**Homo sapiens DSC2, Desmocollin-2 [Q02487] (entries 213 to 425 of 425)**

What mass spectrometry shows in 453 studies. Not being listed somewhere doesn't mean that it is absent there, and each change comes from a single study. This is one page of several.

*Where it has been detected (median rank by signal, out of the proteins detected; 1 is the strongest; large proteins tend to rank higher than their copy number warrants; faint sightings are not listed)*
• foreskin fibroblasts | rank 3100 of 4800 (1 study)
• trophectoderm-like cells | rank 4200 of 8600 (1 study)
• SU.86.86 cells | rank 4100 of 7900 (1 study)
• cultured breast cell line | rank 3900 of 6900 (1 study)
• retinal pigment epithelium | rank 4000 of 7100 (1 study)
• right atrium | rank 3400 of 5200 (2 studies, 3300 to 3600)
• BT-20 cells | rank 4300 of 8100 (1 study)
• SCaBER cells | rank 3500 of 5400 (1 study)
• HAP1 cells | rank 4100 of 7100 (4 studies, 2600 to 5900)
• osteoblasts | rank 4100 of 7100 (1 study)
• bone marrow mesenchymal stromal cells | rank 3700 of 5800 (1 study)
• keratinocytes | rank 3400 of 4900 (1 study)
• LNCaP AI cells | rank 4000 of 6700 (1 study)
• OE33 cells | rank 3700 of 5500 (1 study)
• 2-cell embryo | rank 3900 of 6100 (1 study)
• giant cell tumor of bone cells | rank 4200 of 7000 (1 study)
• SK-MEL-28 cells | rank 5300 of 11000 (1 study)
• induced hepatocytes | rank 3900 of 5900 (1 study)
• lentoid bodies | rank 4800 of 8700 (1 study)
• osteosarcoma cells | rank 4300 of 7100 (1 study)
• induced pluripotent stem cells | rank 4600 of 7800 (11 studies, middle half 3600 to 5000)
• A549 cells | rank 4500 of 7600 (2 studies, 4300 to 4700)
• 1321N1 cells | rank 5500 of 11000 (1 study)
• mammary xenograft tumor (Homo sapiens with Mus musculus) | rank 4800 of 8100 (1 study)
• bone marrow mesenchymal stem cells | rank 4500 of 7100 (1 study)
• COR-L24 cells | rank 4900 of 8500 (1 study)
• iPSC-derived macrophages | rank 5100 of 9100 (1 study)
• RKO cells | rank 4600 of 7400 (1 study)
• skin tumor | rank 4400 of 6500 (1 study)
• BT-549 cells | rank 4700 of 7500 (1 study)
• valve interstitial cells | rank 4800 of 7600 (1 study)
• PC-3 cells | rank 4900 of 7500 (3 studies, 2500 to 5900)
• A549 cells (Homo sapiens with Influenza A virus) | rank 5200 of 8600 (1 study)
• T-REx-293 cells | rank 5400 of 8900 (1 study)
• GAMG cells | rank 5000 of 7400 (1 study)
• U-87 MG cells | rank 5100 of 7400 (1 study)
• SNU-C5 cells | rank 5500 of 8000 (1 study)
• SNU-C5 cells (Homo sapiens with Escherichia coli) | rank 6000 of 9100 (1 study)
• kidney tubular epithelial cells | rank 6400 of 9200 (1 study)

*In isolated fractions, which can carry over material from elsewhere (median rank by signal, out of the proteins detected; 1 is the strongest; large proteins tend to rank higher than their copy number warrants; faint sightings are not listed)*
• colorectal cancer organoids, culture medium | rank 62 of 3700 (1 study)
• LS1034 cells, culture medium | rank 260 of 5700 (1 study)
• HaCaT cells, culture medium | rank 120 of 1100 (3 studies, 67 to 170)
• HCT116 cells, culture medium | rank 220 of 2500 (1 study)
• Man-13 embryonic stem cells, culture medium | rank 230 of 2300 (1 study)
• HEK293T cells, culture medium | rank 200 of 1600 (1 study)
• amniotic fluid, depleted of abundant proteins (Homo sapiens with Human cytomegalovirus) | rank 170 of 960 (1 study)
• MDA-MB-468 cells, culture medium | rank 280 of 2400 (1 study)
• HEK293T cells, extracellular vesicles | rank 350 of 3400 (2 studies, 170 to 530)
• HCT116 cells, membranes | rank 380 of 3800 (1 study)
• H1975 cells, culture medium | rank 160 of 640 (1 study)
• saliva, extracellular vesicles | rank 170 of 720 (2 studies, 34 to 310)
• blood plasma, depleted of abundant proteins | rank 380 of 2600 (2 studies, 290 to 480)
• NCI-H358 tumoroids, extracellular matrix extract | rank 400 of 2500 (1 study)
• AsPC-1 cells, culture medium | rank 300 of 1300 (1 study)
• keratinocytes, culture medium | rank 340 of 1600 (1 study)
• A431 cells, culture medium | rank 300 of 1100 (1 study)
• HaCaT cells, cell surface | rank 300 of 1100 (1 study)
• induced pluripotent stem cells, culture medium | rank 370 of 1600 (1 study)
• COLO 205 cells, culture medium | rank 520 of 2200 (1 study)
• pancreatic cancer cell lines, culture medium | rank 470 of 1800 (1 study)
• REH cells, cell surface | rank 550 of 2300 (1 study)
• urine, extracellular vesicles | rank 490 of 1700 (3 studies, 130 to 600)
• MCF10A cells, extracellular vesicles | rank 550 of 2100 (1 study)
• Caco-2 cells, membranes | rank 660 of 2600 (1 study)
• LNCaP cells, extracellular vesicles | rank 800 of 3800 (1 study)
• HT-29 cells, culture medium | rank 610 of 2200 (1 study)
• LoVo cells, culture medium | rank 610 of 2100 (1 study)
• HEK293T cells, lysosomes | rank 700 of 2700 (1 study)
• PANC-1 cells, culture medium | rank 740 of 2800 (1 study)
• HBEC34-KT cells, culture medium | rank 1200 of 5000 (1 study)

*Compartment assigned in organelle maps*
• mitochondrion (UniProt gives cell membrane and cell junction) | NCI-H1568 cells, NCI-H2009 cells
• plasma membrane | HEK293 cells

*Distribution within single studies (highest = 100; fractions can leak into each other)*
• esophagus cancer cell lines 100, upper aerodigestive tract cancer cell lines 96, prostate cancer cell lines 61, large intestine cancer cell lines 54, down to autonomic ganglia cancer cell lines 9
• HCC70 cells 100, HCC1937 cells 57, HCC1954 cells 56, HCC1187 cells 54, down to MCF7 cells 17
• HCC38 cells 100, HCC1143 cells 90, SUM149PT cells 53, BT-20 cells 35, down to CAL-51 cells 20
• HCC1599 cells 100, HCC1937 cells 66, HCC2157 cells 65, MDA-MB-468 cells 55, down to MDA-MB-231 cells 35
• induced pluripotent stem cells 100, embryoid bodies 78, foreskin fibroblasts 13
• HT-29 cells 100, induced pluripotent stem cells 71, RKO cells 12
• embryoid bodies 100, embryonic stem cells 93, foreskin fibroblasts 57
• embryoid bodies 100, embryonic stem cells 48, foreskin fibroblasts 25
• REH cells cell surface 100, EBV B lymphoblastoid cells cell surface 43
• PL-21 cells 100, MV4-11 cells 84, RS4;11 cells 82, OCI-AML2 cells 72, down to NB4 cells 27
• TT cells 100, KYSE-270 cells 99, SU.86.86 cells 50, COR-L24 cells 48
• Jurkat cells 100, SK-N-AS cells 63, CAL-33 cells 62, HEK293T cells 26
• HCT116 cells 100, HEK293T cells 50, RPE1 cells 14, U2OS cells 12
• AsPC-1 cells 100, HPAC cells 40, Panc 10.05 cells 39, MIA PaCa-2 cells 27, down to SW1990 cells 5
• NCI-H1975 cells culture medium 100, NCI-H1437 cells culture medium 40, NCI-H23 cells culture medium 5
• fractions of HEK293T cells: REEP5-positive ER membrane vesicles 100, microsomes 74, whole 29

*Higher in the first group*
• embryoid bodies differentiated from human HS980 embryonic stem cells vs human HS980 embryonic stem cells; embryoid body differentiation vs undifferentiated stem cells: 2.1× (n=3)
• pan-cytokeratin-positive keratinocytes laser-microdissected from FFPE skin biopsies of people; toxic epidermal necrolysis vs healthy skin: 4.2× (n=5)
• FACS-sorted erythroid cells from in vitro differentiation of human CD34+ hematopoietic stem and progenitor cells; late basophilic stage vs proerythroblast/early basophilic stage: 1.6× (n=4)
• FACS-sorted erythroid cells from in vitro differentiation of human CD34+ hematopoietic stem and progenitor cells; polychromatophilic stage vs late basophilic stage: 1.8× (n=4)
• human HCCLM3 hepatocellular carcinoma cells; TGFB1 (10 ng/mL, 48 h) vs untreated: 3.5× (n=3)
• human HCT116 colorectal cancer cells; BRG1 knockout after 8 months vs early time point: 1.8× (n=2)
• human HCT116 colorectal cancer cells; CSC-enriched spheroids in serum-free 3D culture vs adherent parental cells in serum-containing medium: 4.9× (n=3)
• human HEK293 cells; MRPS31 knockout vs wild type: 1.8× (n=4)
• human HEK293T cells; cPDS vs untreated: 1.6× (n=5)
• human HEK293T cells; DMAC1 knockout vs wild type: 1.6× (n=3)
• human induced pluripotent stem cells 201B7 vs human dermal fibroblasts HDF1388 in culture; iPSC 201B7 vs parental dermal fibroblasts: quantified only in iPSC (n=3)
• laser-microdissected inner epidermis (excluding stratum corneum) of human skin biopsies; lesional vs non-lesional skin of psoriasis patients: 2.9× (n=8)
• laser-microdissected inner epidermis (excluding stratum corneum) of human skin biopsies; lesional psoriasis skin vs healthy control skin: 3.1× (n=8)
• human induced pluripotent stem cells differentiated into keratinocytes in culture; day 17 of differentiation vs day 0: 1.8× (n=5)
• human induced pluripotent stem cells differentiated into keratinocytes in culture; passage 0 vs day 17 of differentiation: 1.6× (n=5)
• human Ff-I01 iPSCs differentiated into hepatocyte-like cells in 2D culture; day 4 of differentiation vs day 0 iPSCs: 3.8× (n=2)
• human Ff-I01 iPSCs differentiated into hepatocyte-like cells in 2D culture; day 7 of differentiation vs day 0 iPSCs: 9.2× (n=3)
• human Ff-I01 iPSCs differentiated into hepatocyte-like cells in 2D culture; day 9 of differentiation vs day 0 iPSCs: 13× (n=3)
• human Ff-I01 iPSCs differentiated into hepatocyte-like cells in 2D culture; day 11 of differentiation vs day 0 iPSCs: 13× (n=3); this study has 3 more such comparisons
• lysosomes isolated by Lyso-IP from human K562 CRISPRi cells (total lysosomal extract); MYLIP knockdown vs non-targeting control: 1.3× (n=3)
• lysosomes isolated by Lyso-IP from human K562 CRISPRi cells (total lysosomal extract); ATP6V1E1 knockdown vs non-targeting control: 2.3× (n=3)
• lung tissue of non-small cell lung cancer patients; lung tumor vs normal tumor-adjacent tissue: 2× (n=25)
• early-stage non-small cell lung cancer tumours; squamous cell carcinoma vs adenocarcinoma: 2.1× (n=32)
• primary non-small cell lung tumours from patients; squamous cell carcinoma vs adenocarcinoma: 3.7× (n=24)
• pancreatic cells differentiated in vitro from human embryonic stem cell line HUES8; day 59 duct-like organoids vs day 13 pancreatic progenitors: 2.1× (n=3)
• human PaTu-8902 pancreatic cancer cells; 5 uM brequinar (24 h) vs DMSO: 1.4× (n=3)
• saliva of adults with stage III grade C periodontitis; 1 month after non-surgical periodontal treatment vs before treatment: 2× (n=10)
• saliva of adults with stage III grade C periodontitis; 6 months after non-surgical periodontal treatment vs before treatment: 2× (n=10)
• full-thickness skin biopsies from leg wounds of healthy older adults; 7 days after wounding vs 1 day after wounding: 1.6× (n=14)
• human pluripotent stem cells differentiating into cerebral organoids; 8 days vs 0 min of differentiation: 1.6× (n=4)
• human SW1222 colorectal cancer cells; hypoxia vs normoxia, both at pH 7.4: 1.5× (n=3)
• human SW1222 colorectal cancer cells; hypoxia vs normoxia, both at pH 6.4: 1.6× (n=3)
• human SW620 colorectal adenocarcinoma cells vs human SW480 colorectal adenocarcinoma cells; SW620 vs SW480 cells: 1.5× (n=3)
• human naive pluripotent stem cells differentiated in 2D culture toward trophectoderm; 2% DMSO vs N2B27 medium without DMSO: 3.7×
• human VCaP prostate cancer cells after 2 days in hormone-deprived medium; 1 nM R1881 for 28 h vs DMSO: 1.9× (n=3)

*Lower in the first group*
• human 22Rv1 prostate cancer cells vs human RWPE-1 benign prostate epithelial cells; 22Rv1 prostate cancer cells vs benign RWPE-1 cells, both in MEM: quantified only in RWPE-1 MEM (n=3)
• surgically resected breast tissue from patients with triple-negative breast cancer; triple-negative breast tumor vs matched adjacent non-tumor tissue: 1.7× (n=9)
• cerebrospinal fluid from human patients; subarachnoid hemorrhage vs control: 1.8× (n=4)
• extracellular vesicles isolated from the interstitium of human colon tissue; colon tumour vs non-tumour mucosa: 1.9× (n=10)
• colon tissue of patients with metastatic colorectal cancer; primary colorectal carcinoma vs normal adjacent mucosa: 3.7× (n=4)
• colon mucosa from surgical resections of humans; inflamed Crohn's disease vs non-IBD control: 1.8× (n=8)
• conditioned medium of human H1299 leader subpopulation cells vs conditioned medium of human H1299 follower subpopulation cells; leader vs follower subpopulation: quantified only in Follower (n=4)
• esophageal biopsies from people; active eosinophilic esophagitis vs controls without active disease: 2.6× (n=15)
• esophageal biopsies from humans; Barrett's esophagus vs normal esophagus: 10× (n=5)
• esophageal epithelial biopsies from adults; eosinophilic esophagitis vs healthy control: 1.5× (n=10)
• laser-microdissected epithelial cells from human fallopian tube lesions and high-grade serous carcinoma; STIL vs FOXJ1-negative epithelium: 1.6× (n=8)
• human HCC827 lung adenocarcinoma cells; gefitinib-resistant HCC827/GR vs parental HCC827: quantified only in HCC827 parental (n=3)
• human HEK293 cells; BI03058451 (1 µM, 24 h) vs DMSO: 1.4× (n=3)
• human HEK293 cells; cycloheximide (100 µg/ml, 24 h) vs DMSO: 1.5× (n=3)
• human HEK293 cells; CC-885 (1 µM, 24 h) vs DMSO: 1.4× (n=3)
• human HEK293T cells; chronic heat stress 39 °C for 1 day vs 37 °C, wild type: 1.7× (n=3)
• human HEK293T cells; MG132 vs DMSO in cysteine-free medium: 1.5× (n=4)
• human induced pluripotent stem cells undergoing hepatogenic differentiation; day 12 of hepatogenic differentiation vs day 0 undifferentiated: 1.6× (n=4)
• human HepG2 hepatoma cells; acetaminophen plus interleukin-6 vs interleukin-6 alone: 1.8× (n=3)
• human HepG2 hepatoma cells; acetaminophen vs DMSO vehicle: 1.6× (n=3)
• human HepG2 hepatoma cells; diclofenac vs DMSO vehicle: 1.5× (n=3)
• human hiPSC-derived Ngn2-induced neurons vs human hiPSCs; Ngn2-induced neurons (18 days) vs hiPSCs: 91× (n=2)
• human iPSC-derived cells carrying doxycycline-inducible NGN2, cultured feeder-free; day 7 of neuronal induction vs undifferentiated iPSCs: quantified only in iPSC (n=3)
• human iPSC-derived cells carrying doxycycline-inducible NGN2, cultured feeder-free; day 14 of neuronal induction vs undifferentiated iPSCs: quantified only in iPSC (n=3)
• intestinal biopsies (ileum or colon) from newly diagnosed, treatment-naive patients and healthy controls; Crohn's disease vs healthy control: 2× (n=67)
• human iPSC-derived endothelial cells vs human induced pluripotent stem cells; iPSC-derived endothelial cells (day 21) vs undifferentiated iPSCs: 2.1× (n=3)
• human KOLF2.1J iPSCs differentiated into neurons in culture; day 7 of neuronal differentiation vs undifferentiated iPSCs: quantified only in day 0 (n=5)
• human KOLF2.1J iPSCs differentiated into neurons in culture; day 10 of neuronal differentiation vs undifferentiated iPSCs: quantified only in day 0 (n=5)
• human KOLF2.1J iPSCs differentiated into neurons in culture; day 14 of neuronal differentiation vs undifferentiated iPSCs: quantified only in day 0 (n=5)
• human KOLF2.1J iPSCs differentiated into neurons in culture; day 21 of neuronal differentiation vs undifferentiated iPSCs: quantified only in day 0 (n=5)
• iPSC-derived kidney organoids at day 20 of differentiation; hypoxia (1% O2, 48 h) vs normoxia at day 20: 1.5× (n=4)
• human LNCaP cells grown in charcoal-stripped serum medium; 10 nM R1881 vs ethanol vehicle: 2.9× (n=3)
• formalin-fixed paraffin-embedded non-small cell lung cancer tissue; lung adenocarcinoma vs squamous cell carcinoma: 1.6× (n=14)
• human MCF10A cells; TGF-β1 (10 days) vs untreated: 1.4× (n=2)
• serum-free culture medium of human MDA-MB-231 breast cancer cells; palbociclib (7 days) vs DMSO: 1.5× (n=3)
• primary human nasal epithelial cells differentiated at air-liquid interface; SARS-CoV-2 infection (72 h) vs mock infection: 1.3× (n=6)
• human NCI-H1944 lung adenocarcinoma cells; IFN-γ (48 h) vs no IFN-γ, both with PTP4A1 siRNA: 1.4× (n=3)
• human OE33 oesophageal adenocarcinoma cells; radioresistant OE33R vs parental radiosensitive OE33P: 2.3× (n=4)
• human PC3 cells; compound T (48 h) vs DMSO: 1.8× (n=3)
• human induced pluripotent stem cell-derived retinal pigment epithelium monolayers; 12 h after enzymatic dissociation vs undissociated monolayer: 1.7× (n=3)
• postoperative abdominal drain fluid from patients after pancreatic surgery; postoperative leakage vs no leakage, day 1 after surgery: 1.8× (n=14)
• human SW620 colorectal adenocarcinoma cells; Pladienolide B (1.5 nM, 48 h) vs untreated: 1.8× (n=3)
• intact dorsal forebrain-enriched telencephalic organoids grown from human H9 embryonic stem cells; day 90 vs day 60: 1.4× (n=3)
• culture supernatant of human THP-1 cells; TNF plus cycloheximide (24 h) vs before treatment: 2.9× (n=4)

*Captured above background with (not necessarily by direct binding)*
• streptavidin pull-downs from human A2780 ovarian cancer cells expressing mycBirA*; mycBirA*-Rab11a vs mycBirA* alone: quantified only in Rab11a (n=4)
• streptavidin pull-downs from human A2780 ovarian cancer cells expressing mycBirA*; mycBirA*-Rab25 vs mycBirA* alone: quantified only in Rab25 (n=4)
• PhastID proximity-labeling streptavidin pull-downs from human A549 cells; KRAS G12C PhastID pull-down vs no-bait control: 16× (n=3)
• PhastID proximity-labeling streptavidin pull-downs from human A549 cells; KRAS G12D PhastID pull-down vs no-bait control: 10× (n=3)
• PhastID proximity-labeling streptavidin pull-downs from human A549 cells; KRAS G12V PhastID pull-down vs no-bait control: 41× (n=3)
• BirA*-FLAG bait BioID streptavidin pull-downs from human Flp-In T-REx 293 cells; Kir2.1 wild-type BioID vs transmembrane control BioID: 11× (n=3)
• BirA*-FLAG bait BioID streptavidin pull-downs from human Flp-In T-REx 293 cells; Kir2.1 Δ314-315 mutant BioID vs transmembrane control BioID: 4.5× (n=3)
• anti-HA pull-downs from human HEK293 cells; P44L HA-N-MYC pull-down vs control pull-down: 2.1× (n=2)
• anti-FLAG pull-downs from human Flp-In T-REx HEK293 cells inducibly expressing V5-FLAG-tagged GCase or empty vector; wild-type GCase pull-down vs empty vector control: 4.5× (n=2)
• anti-FLAG pull-downs from human Flp-In T-REx HEK293 cells inducibly expressing V5-FLAG-tagged GCase or empty vector; E326K GCase pull-down vs empty vector control: 5.2× (n=2)
• anti-FLAG pull-downs from human Flp-In T-REx HEK293 cells inducibly expressing V5-FLAG-tagged GCase or empty vector; L444P GCase pull-down vs empty vector control: 5.1× (n=2)
• streptavidin pull-downs from human Flp-In T-REx HEK293 cells expressing BirA* fusion proteins, treated with tetracycline and biotin; EPHB6-BirA*-FLAG pull-down vs YFP-BirA*-FLAG control: 29× (n=3)
• streptavidin pull-downs of biotinylated proteins from human HEK293 cells; TurboID-CFTR WT pull-down vs non-transfected cells: quantified only in TurboID-CFTR WT (n=4)
• streptavidin pull-downs of miniTurbo proximity labelling in human Flp-In T-REx 293 cells; LYN-miniTurbo pull-down vs GFP-miniTurbo, both DMSO: 5.8× (n=3)
• cell surface of human 293T cells; biotinylated glycoproteins vs non-biotinylated background, parental cells: 62× (n=4)
• cell surface of human 293T cells; biotinylated glycoproteins vs non-biotinylated background, TECPR2 mutant cells: 75× (n=4)
• streptavidin pull-downs of APEX2-biotinylated proteins from human HEK293T cells; lysosomal APEX2 (LAMP1) vs cytosolic APEX2 (NES): 3.3× (n=3)
• streptavidin pull-downs of APEX2-biotinylated proteins from human HEK293T cells; late endosome/lysosome APEX2 (LAMTOR1) vs cytosolic APEX2 (NES): 2.5× (n=3)
• anti-FLAG pull-downs from human HEK293T cells transiently transfected with 3xFLAG-TMEM106B; wild-type FLAG-TMEM106B pull-down vs negative control: 2.7× (n=3)
• anti-FLAG pull-downs from human HEK293T cells transiently transfected with 3xFLAG-TMEM106B; FLAG-TMEM106B K3A/K14A pull-down vs negative control: 2.7× (n=3)
• streptavidin pull-downs from human HEK293 T-REx cells expressing BirA*-FLAG fusions, induced with tetracycline and treated with biotin; EPHA2-BirA*-FLAG BioID vs YFP-BirA*-FLAG control: 25× (n=3)
• streptavidin pull-downs from human HLF hepatocellular carcinoma cells expressing doxycycline-induced BirA-tagged proteins; BirA-alpha-catenin pull-down vs BirA empty vector: quantified only in BirA-CTNNA1 (n=3)
• NeutrAvidin pull-downs from polarized human T84 cell monolayers on transwell inserts; basolateral biotinylated pull-down vs non-biotinylated background: 16× (n=4)

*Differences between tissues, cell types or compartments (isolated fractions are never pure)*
• Homo sapiens culture medium; amniotic mesenchymal stem cell medium vs amniotic epithelial cell medium: quantified only in hAEC medium (n=3)
• Homo sapiens cerebrospinal fluid; extracellular vesicles vs input CSF: 6.6× lower (n=2, technical repeats)
• conditioned medium of human DiFi colorectal cancer cells; exomeres vs extracellular vesicle pellet, 2D culture: 3.6× higher (n=3)
• conditioned medium of human DiFi colorectal cancer cells; supermeres vs extracellular vesicle pellet, 2D culture: 9.3× higher (n=3)
• conditioned medium of human DiFi colorectal cancer cells; supermeres vs extracellular vesicle pellet, 3D culture: 3× higher (n=3)
• Homo sapiens; embryonic stem cells vs foreskin fibroblasts: quantified only in hESCs (n=3)
• Homo sapiens; fibroblasts vs iPSCs: 7.6× lower (n=3)
• Homo sapiens; foreskin fibroblasts vs H9 embryonic stem cells: 1.6× lower (n=3)
• Homo sapiens; foreskin fibroblasts vs HS980 embryonic stem cells: 1.9× lower (n=3)
• human HEK293T cells expressing cleavable epitope-tagged REEP5; microsomes vs cell lysate: 2.2× higher (n=3)
• human HEK293T cells expressing cleavable epitope-tagged SEC61b; microsomes vs cell lysate: 1.6× higher (n=3)
• Homo sapiens; HT-29 cells vs iPSCs: 1.4× higher (n=3)
• Homo sapiens; islets vs exocrine tissue, non-pregnant: 1.8× lower (n=6)
• Homo sapiens; RKO cells vs iPSCs: 5.7× lower (n=3)
• Homo sapiens; SCC-25 cells vs HSC-6 cells: 2.4× lower (n=3)

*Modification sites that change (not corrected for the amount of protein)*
• S808 phosphorylation (Q02487): left ventricle myocardium of adult humans; advanced heart failure vs non-failing control: 5.2× lower (n=8)
• S868 phosphorylation (Q02487): human HaCaT cells; 10% serum (10 min) vs untreated: 1.9× lower (n=4)
• S868 phosphorylation (Q02487): human SW837 colorectal cancer cells; MRTX1257 (72 h) vs DMSO: 2.3× higher (n=4)
• S873 phosphorylation (Q02487): human liver cancer cells; PIM3 overexpression vs control: 3.7× higher (n=3)
• T783 phosphorylation (Q02487): human HaCaT cells; 10% serum (10 min) vs untreated: 1.9× higher (n=4)
• Y821 phosphotyrosine (Q02487): orthotopic xenograft tumours of human HPAF-II pancreatic cancer cells in NSG mice; ETC-159 (56 h) vs vehicle: 1.7× higher (n=5)
• Y823 phosphotyrosine (Q02487): orthotopic xenograft tumours of human HPAF-II pancreatic cancer cells in NSG mice; ETC-159 (56 h) vs vehicle: 2.1× higher (n=5)
• Y853 phosphotyrosine (Q02487): orthotopic xenograft tumours of human HPAF-II pancreatic cancer cells in NSG mice; ETC-159 (56 h) vs vehicle: 2.4× higher (n=5)